RPS21, 40S ribosomal protein S21 in Gallus gallus [E1BSJ2]

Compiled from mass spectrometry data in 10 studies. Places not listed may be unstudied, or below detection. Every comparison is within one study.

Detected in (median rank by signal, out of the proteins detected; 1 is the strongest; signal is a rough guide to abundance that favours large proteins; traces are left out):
- skeletal muscle	rank 76 of 1000 (1 study)
- chondrogenic micromass culture	rank 280 of 5900 (1 study)
- midbrain	rank 320 of 5800 (1 study)
- brain	rank 370 of 6300 (1 study)
- liver	rank 300 of 3300 (2 studies, 160 to 440)
- DT40 cells	rank 580 of 5100 (2 studies, 460 to 700)
- breast muscle	rank 490 of 1300 (1 study)
- embryonic fibroblasts	rank 1200 of 2300 (1 study)
- bursa of Fabricius (Gallus gallus with Reticuloendotheliosis virus)	rank 3200 of 5600 (1 study)